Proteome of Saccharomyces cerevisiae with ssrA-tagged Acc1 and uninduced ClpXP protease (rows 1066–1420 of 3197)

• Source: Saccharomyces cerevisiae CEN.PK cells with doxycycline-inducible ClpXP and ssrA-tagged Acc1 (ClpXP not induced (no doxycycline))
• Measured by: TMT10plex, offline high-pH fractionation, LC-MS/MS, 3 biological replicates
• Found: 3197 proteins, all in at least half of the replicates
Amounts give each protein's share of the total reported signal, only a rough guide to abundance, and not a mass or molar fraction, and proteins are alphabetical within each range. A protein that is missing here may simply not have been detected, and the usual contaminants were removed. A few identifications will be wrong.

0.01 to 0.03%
• AAH1, Adenine deaminase
• ABD1, mRNA cap guanine-N(7) methyltransferase
• ABZ2, Aminodeoxychorismate lyase
• ACH1, Acetyl-CoA hydrolase
• ADE16, Bifunctional purine biosynthesis protein ADE16
• AFG3, Mitochondrial inner membrane m-AAA protease component YTA10
• AIM41, Altered inheritance of mitochondria protein 41, mitochondrial
• AIP1, Actin-interacting protein 1
• AIR2, Protein AIR2
• AKR1, Palmitoyltransferase AKR1
• ALE1, Lysophospholipid acyltransferase
• ALG11, GDP-Man:Man(3)GlcNAc(2)-PP-Dol alpha-1,2-mannosyltransferase
• APE4, Aspartyl aminopeptidase 4
• APL6, AP-3 complex subunit beta
• APM1, AP-1 complex subunit mu-1-I
• APN1, Apurinic-apyrimidinic endonuclease 1
• ARG3, Ornithine carbamoyltransferase
• ARH1, Probable NADPH:adrenodoxin oxidoreductase, mitochondrial
• ARO2, Chorismate synthase ARO2
• ARO7, Chorismate mutase
• ASG1, Activator of stress genes 1
• BBC1, Myosin tail region-interacting protein MTI1
• BET3, Trafficking protein particle complex subunit BET3
• BGL2, Glucan 1,3-beta-glucosidase
• BIO2, Biotin synthase, mitochondrial
• BNI1, Protein BNI1
• BRE5, UBP3-associated protein BRE5
• BRR2, Pre-mRNA-splicing helicase BRR2
• BUB3, Spindle assembly checkpoint protein BUB3
• BUD2, Inhibitory regulator protein BUD2/CLA2
• BUD27, Bud site selection protein 27
• BUD3, Bud site selection protein 3
• CBC2, Nuclear cap-binding protein subunit 2
• CBP2, Cytochrome B pre-mRNA-processing protein 2
• CBP3, Protein CBP3, mitochondrial
• CCT7, T-complex protein 1 subunit eta
• CDC37, Hsp90 co-chaperone Cdc37
• CDC73, Cell division control protein 73
• CDC8, Thymidylate kinase
• CFT2, Cleavage factor two protein 2
• COA6, Cytochrome c oxidase assembly factor 6
• COG6, Conserved oligomeric Golgi complex subunit 6
• COX7, Cytochrome c oxidase subunit 7, mitochondrial
• COX9, Cytochrome c oxidase subunit 9, mitochondrial
• CPR1, Peptidyl-prolyl cis-trans isomerase
• CRH1, Congo red hypersensitive protein 1
• CUS1, Cold sensitive U2 snRNA suppressor 1
• DBP6, ATP-dependent RNA helicase DBP6
• DCK1, DOCK-like protein 1
• DCP2, m7GpppN-mRNA hydrolase
• DEG1, tRNA pseudouridine(38/39) synthase
• DFR1, Dihydrofolate reductase
• DIC1, Mitochondrial dicarboxylate transporter
• DID2, Vacuolar protein-sorting-associated protein 46
• DLD1, D-lactate dehydrogenase [cytochrome] 1, mitochondrial
• DNF2, Phospholipid-transporting ATPase DNF2
• DPL1, Sphingosine-1-phosphate lyase
• DRS2, Phospholipid-transporting ATPase DRS2
• DUG1, Cys-Gly metallodipeptidase DUG1
• DUN1, DNA damage response protein kinase DUN1
• EAP1, Protein EAP1
• EBS1, Nonsense-mediated mRNA decay factor EBS1
• ECM4, Glutathione S-transferase omega-like 2
• EDC3, Enhancer of mRNA-decapping protein 3
• EIS1, Eisosome protein 1
• ELF1, Transcription elongation factor 1
• ELO1, Fatty acid elongase 1
• EMA19, Efficient mitochondria targeting-associated protein 19
• EMP24, Endosomal protein P24B
• EMP70, Transmembrane 9 superfamily member 1
• EPS1, ER-retained PMA1-suppressing protein 1
• ERG5, C-22 sterol desaturase ERG5
• ERJ5, ER-localized J domain-containing protein 5
• ESF1, Pre-rRNA-processing protein ESF1
• FMP52, Protein FMP52, mitochondrial
• FOL1, Folic acid synthesis protein FOL1
• FOL2, GTP cyclohydrolase 1
• FRA1, Putative Xaa-Pro aminopeptidase FRA1
• FTH1, Iron transporter FTH1
• FTR1, Plasma membrane iron permease
• FUM1, Fumarate hydratase, mitochondrial
• FUR1, Uracil phosphoribosyltransferase
• GAA1, GPI transamidase component GAA1
• GCD14, tRNA (adenine(58)-N(1))-methyltransferase catalytic subunit TRM61
• GCN20, Protein GCN20
• GCS1, ADP-ribosylation factor GTPase-activating protein GCS1
• GDE1, Glycerophosphocholine phosphodiesterase GDE1
• GEA1, ARF guanine-nucleotide exchange factor 1
• GEF1, Anion/proton exchange transporter GEF1
• GGA1, ADP-ribosylation factor-binding protein GGA1
• GIR2, Protein GIR2
• GLC7, Serine/threonine-protein phosphatase PP1-2
• GLE2, mRNA export factor GLE2
• GLO2, Hydroxyacylglutathione hydrolase, cytoplasmic isozyme
• GLY1, Low specificity L-threonine aldolase
• GND2, 6-phosphogluconate dehydrogenase, decarboxylating 2
• GNT1, Glucose N-acetyltransferase 1
• GPD1, Glycerol-3-phosphate dehydrogenase [NAD(+)] 1
• GPP2, Glycerol-1-phosphate phosphohydrolase 2
• GTR1, GTP-binding protein GTR1
• GUP1, Membrane-bound O-acyltransferase GUP1
• HAL5, Serine/threonine-protein kinase HAL5
• HAL9, Halotolerance protein 9
• HEM14, Protoporphyrinogen oxidase
• HEM2, Delta-aminolevulinic acid dehydratase
• HPA3, D-amino-acid N-acetyltransferase HPA3
• HSM3, DNA mismatch repair protein HSM3
• HXT6, High-affinity hexose transporter HXT6
• IES1, Ino eighty subunit 1
• IMP4, U3 small nucleolar ribonucleoprotein protein IMP4
• INO80, Chromatin-remodeling ATPase INO80
• IOC2, ISWI one complex protein 2
• IPI1, Pre-rRNA-processing protein IPI1
• IPI3, Pre-rRNA-processing protein IPI3
• IRC22, Increased recombination centers protein 22
• ISM1, Isoleucine--tRNA ligase, mitochondrial
• IST2, Increased sodium tolerance protein 2
• ITR1, Myo-inositol transporter 1
• IVY1, Protein IVY1
• JIP5, WD repeat-containing protein JIP5
• KAP120, Importin beta-like protein KAP120
• KCS1, Inositol hexakisphosphate kinase 1
• KEL3, Kelch repeat-containing protein 3
• KES1, Oxysterol-binding protein homolog 4
• KRE33, RNA cytidine acetyltransferase
• KTI12, Protein KTI12
• LAG1, Ceramide synthase LAG1
• LAP2, Leucine aminopeptidase 2
• LCL2, Long chronological lifespan protein 2
• LEM3, Phospholipid-transporting ATPase accessory subunit LEM3
• LEU4, 2-isopropylmalate synthase
• LIA1, Deoxyhypusine hydroxylase
• LNP1, Endoplasmic reticulum junction formation protein lunapark
• LOC1, 60S ribosomal subunit assembly/export protein LOC1
• LSB3, LAS seventeen-binding protein 3
• LSM7, LSM complex subunit LSM7
• MAG1, DNA-3-methyladenine glycosylase
• MAK11, Protein MAK11
• MCM2, DNA replication licensing factor MCM2
• MCM7, DNA replication licensing factor MCM7
• MCP2, ABC1 family protein MCP2
• MCX1, ATP-dependent clpX-like chaperone, mitochondrial
• MCY1, Putative mitochondrial cysteine synthase
• MDH1, Malate dehydrogenase, mitochondrial
• MDL1, ATP-dependent permease MDL1, mitochondrial
• MDL2, ATP-dependent permease MDL2, mitochondrial
• MET12, Methylenetetrahydrofolate reductase 1
• MET7, Folylpolyglutamate synthase
• MET8, Siroheme biosynthesis protein MET8
• MGM1, Dynamin-like GTPase MGM1, mitochondrial
• MGM101, Mitochondrial genome maintenance protein MGM101
• MIC60, MICOS complex subunit MIC60
• MIL1, Probable lipase MIL1
• MLP1, Protein MLP1
• MMS1, E3 ubiquitin-protein ligase linker protein MMS1
• MNN5, Alpha-1,2-mannosyltransferase MNN5
• MOT2, General negative regulator of transcription subunit 4
• MRP17, Small ribosomal subunit protein bS6m
• MRP21, Small ribosomal subunit protein bS21m
• MRP4, Small ribosomal subunit protein uS2m
• MRPL1, Large ribosomal subunit protein uL1m
• MRPL19, Large ribosomal subunit protein uL11m
• MRPL25, Large ribosomal subunit protein mL59
• MRPL28, Large ribosomal subunit protein mL40
• MRPL40, Large ribosomal subunit protein uL24m
• MRPL50, Large ribosomal subunit protein bL9m
• MRPL8, Large ribosomal subunit protein bL17m
• MRPS17, Small ribosomal subunit protein uS17m
• MRPS18, Small ribosomal subunit protein uS11m
• MRX1, MIOREX complex component 1
• MSH6, DNA mismatch repair protein MSH6
• MUP1, High-affinity methionine permease
• MVP1, Sorting nexin MVP1
• MXR1, Peptide methionine sulfoxide reductase
• MYO1, Myosin-1
• MYO3, Myosin-3
• MYO5, Myosin-5
• NAM7, ATP-dependent helicase NAM7
• NCP1, NADPH--cytochrome P450 reductase
• NDI1, Rotenone-insensitive NADH-ubiquinone oxidoreductase, mitochondrial
• NEO1, Phospholipid-transporting ATPase NEO1
• NHP10, Non-histone protein 10
• NMT1, Glycylpeptide N-tetradecanoyltransferase
• NOB1, 20S-pre-rRNA D-site endonuclease NOB1
• NOP10, H/ACA ribonucleoprotein complex subunit NOP10
• NOP16, Nucleolar protein 16
• NOT5, General negative regulator of transcription subunit 5
• NPL6, Chromatin structure-remodeling complex subunit RSC7
• NQM1, Transaldolase NQM1
• NTH1, Cytosolic neutral trehalase
• NUP120, Nucleoporin NUP120
• NUP159, Nucleoporin NUP159
• NVJ2, Nucleus-vacuole junction protein 2
• OCT1, Mitochondrial intermediate peptidase
• OPI3, Phosphatidyl-N-methylethanolamine N-methyltransferase
• OST3, Dolichyl-diphosphooligosaccharide--protein glycosyltransferase subunit 3
• PAM18, Mitochondrial import inner membrane translocase subunit TIM14
• PAP1, Poly(A) polymerase
• PAP2, Poly(A) RNA polymerase protein 2
• PCS60, Oxalate--CoA ligase
• PDH1, Probable 2-methylcitrate dehydratase
• PDR1, Transcription factor PDR1
• PDX1, Pyruvate dehydrogenase complex protein X component, mitochondrial
• PEX11, Peroxisomal membrane protein PMP27
• PHB2, Prohibitin-2
• PHO13, 4-nitrophenylphosphatase
• PHO86, Inorganic phosphate transporter PHO86
• PHO91, Low-affinity phosphate transporter PHO91
• PIP2, Peroxisome proliferation transcriptional regulator
• PMI40, Mannose-6-phosphate isomerase
• POM152, Nucleoporin POM152
• POM33, Pore membrane protein of 33 kDa
• PRC1, Carboxypeptidase Y
• PRO1, Glutamate 5-kinase
• PRO3, Pyrroline-5-carboxylate reductase
• PRP19, Pre-mRNA-processing factor 19
• PRP28, Pre-mRNA-splicing ATP-dependent RNA helicase PRP28
• PRP39, Pre-mRNA-processing factor 39
• PRP42, U1 small nuclear ribonucleoprotein component PRP42
• PRP6, Pre-mRNA-splicing factor 6
• PRP9, Pre-mRNA-splicing factor PRP9
• PSP2, Protein PSP2
• PST1, Cell wall mannoprotein PST1
• PTA1, Pre-tRNA-processing protein PTA1
• PUF3, mRNA-binding protein PUF3
• PUP2, Proteasome subunit alpha type-5
• PYC1, Pyruvate carboxylase 1
• QNS1, Glutamine-dependent NAD(+) synthetase
• QRI1, UDP-N-acetylglucosamine pyrophosphorylase
• RAD27, Flap endonuclease 1
• RAP1, DNA-binding protein RAP1
• RCF2, Respiratory supercomplex factor 2, mitochondrial
• REI1, Cytoplasmic 60S subunit biogenesis factor REI1
• REP1, Partitioning protein REP1
• RER1, Protein RER1
• REX4, RNA exonuclease 4
• RIA1, Ribosome assembly protein 1
• RIC1, Guanine nucleotide exchange factor subunit RIC1
• RIX7, Ribosome biogenesis ATPase RIX7
• RKM4, Ribosomal lysine N-methyltransferase 4
• RKR1, E3 ubiquitin-protein ligase listerin
• RLP24, Ribosome biogenesis protein RLP24
• RNA14, mRNA 3'-end-processing protein RNA14
• ROX3, Mediator of RNA polymerase II transcription subunit 19
• RPL33A, Large ribosomal subunit protein eL33A
• RPL40A, Ubiquitin-ribosomal protein eL40A fusion protein
• RPN1, 26S proteasome regulatory subunit RPN1
• RPS0A, Small ribosomal subunit protein uS2A
• RPT3, 26S proteasome regulatory subunit 6B homolog
• RPT5, 26S proteasome regulatory subunit 6A
• RRP36, rRNA biogenesis protein RRP36
• RRS1, Regulator of ribosome biosynthesis
• RRT14, Regulator of rDNA transcription protein 14
• RSC9, Chromatin structure-remodeling complex subunit RSC9
• RSM28, Small ribosomal subunit protein mS46
• RTS1, Serine/threonine-protein phosphatase 2A 56 kDa regulatory subunit delta isoform
• SAM2, S-adenosylmethionine synthase 2
• SCC4, MAU2 chromatid cohesion factor homolog
• SCW10, Probable family 17 glucosidase SCW10
• SCW4, Probable family 17 glucosidase SCW4
• SDA1, Protein SDA1
• SDT1, Suppressor of disruption of TFIIS
• SEC17, Alpha-soluble NSF attachment protein
• SEC23, Protein transport protein SEC23
• SEC6, Exocyst complex component SEC6
• SER1, Phosphoserine aminotransferase
• SET2, Histone-lysine N-methyltransferase, H3 lysine-36 specific
• SFB2, SED5-binding protein 2
• SFB3, SED5-binding protein 3
• SFM1, Protein arginine N-methyltransferase SFM1
• SGT1, Protein SGT1
• SIF2, SIR4-interacting protein SIF2
• SIN4, Mediator of RNA polymerase II transcription subunit 16
• SLM1, Phosphatidylinositol 4,5-bisphosphate-binding protein SLM1
• SMC4, Structural maintenance of chromosomes protein 4
• SMM1, tRNA-dihydrouridine(20) synthase [NAD(P)+]
• SOD2, Superoxide dismutase [Mn], mitochondrial
• SPA2, Protein SPA2
• SPB4, ATP-dependent rRNA helicase SPB4
• SPC110, Spindle pole body component 110
• SPC2, Signal peptidase complex subunit 2
• SPE3, Spermidine synthase SPE3
• SPT7, SAGA complex subunit SPT7
• SRB4, Mediator of RNA polymerase II transcription subunit 17
• SRO7, Lethal(2) giant larvae protein homolog SRO7
• SRP1, Importin subunit alpha
• SRP101, Signal recognition particle receptor subunit alpha homolog
• SSO1, Protein SSO1
• SSQ1, Iron-sulfur cluster biogenesis chaperone, mitochondrial
• STE4, Guanine nucleotide-binding protein subunit beta
• STF1, F(1)-ATPase inhibitor STF1, mitochondrial
• SUA7, Transcription initiation factor IIB
• SUI1, Eukaryotic translation initiation factor eIF-1
• SUL2, Sulfate permease 2
• SXM1, Importin beta SMX1
• TAF12, SAGA complex/transcription factor TFIID complex subunit TAF12
• TAO3, Cell morphogenesis protein PAG1
• TAP42, Type 2A phosphatase-associated protein 42
• TCD1, tRNA threonylcarbamoyladenosine dehydratase 1
• TDH1, Glyceraldehyde-3-phosphate dehydrogenase 1
• TFA2, Transcription initiation factor IIE subunit beta
• TFC4, Transcription factor tau 131 kDa subunit
• TFG1, Transcription initiation factor IIF subunit alpha
• TIM9, Mitochondrial import inner membrane translocase subunit TIM9
• TKL2, Transketolase 2
• TMA16, Translation machinery-associated protein 16
• TMA46, Translation machinery-associated protein 46
• TNA1, High-affinity nicotinic acid transporter
• TOF1, Topoisomerase 1-associated factor 1
• TOR1, Serine/threonine-protein kinase TOR1
• TOS1, Probable circularly permuted 1,3-beta-glucanase TOS1
• TRM2, tRNA (uracil(54)-C(5))-methyltransferase
• TSA1, Peroxiredoxin TSA1
• TSL1, Trehalose synthase complex regulatory subunit TSL1
• TYW3, tRNA wybutosine-synthesizing protein 3
• UBA2, Ubiquitin-activating enzyme E1-like
• UBA4, Adenylyltransferase and sulfurtransferase UBA4
• UBP3, Ubiquitin carboxyl-terminal hydrolase 3
• UBX2, UBX domain-containing protein 2
• UBX3, UBX domain-containing protein 3
• UBX4, UBX domain-containing protein 4
• UFD2, E4 ubiquitin-protein ligase UFD2
• UFD4, Ubiquitin fusion degradation protein 4
• ULP1, Ubiquitin-like-specific protease 1
• UTP9, U3 small nucleolar RNA-associated protein 9
• VMA22, Vacuolar ATPase assembly protein VMA22
• VMA6, V-type proton ATPase subunit d
• VPS13, Intermembrane lipid transfer protein VPS13
• VPS15, Serine/threonine-protein kinase VPS15
• VPS27, Vacuolar protein sorting-associated protein 27
• VPS54, Vacuolar protein sorting-associated protein 54
• VPS74, Vacuolar protein sorting-associated protein 74
• VPS75, Vacuolar protein sorting-associated protein 75
• XKS1, Xylulose kinase
• YCK2, Casein kinase I homolog 2
• YCS4, Condensin complex subunit 1
• YDR514C, Uncharacterized protein YDR514C
• YFR006W, Uncharacterized peptidase YFR006W
• YJL049W, Uncharacterized protein YJL049W
• YJL068C, S-formylglutathione hydrolase
• YJR142W, Uncharacterized protein YJR142W
• YKL100C, Probable intramembrane protease YKL100C
• YKT6, Synaptobrevin homolog YKT6
• YML018C, Uncharacterized vacuolar membrane protein YML018C
• YML082W, Putative cystathionine gamma-synthase YML082W
• YML6, Large ribosomal subunit protein uL4m
• YNL050C, Uncharacterized protein YNL050C
• YNL320W, Uncharacterized membrane protein YNL320W
• YNR021W, UPF0674 endoplasmic reticulum membrane protein YNR021W
• YOR020W-A, Uncharacterized protein YOR020W-A
• YPL150W, Putative serine/threonine-protein kinase YPL150W
• YPR127W, Putative pyridoxal reductase
• YPT6, GTP-binding protein YPT6
• YPT7, Ypt/Rab-type GTPase YPT7
• YRB2, Ran-specific GTPase-activating protein 2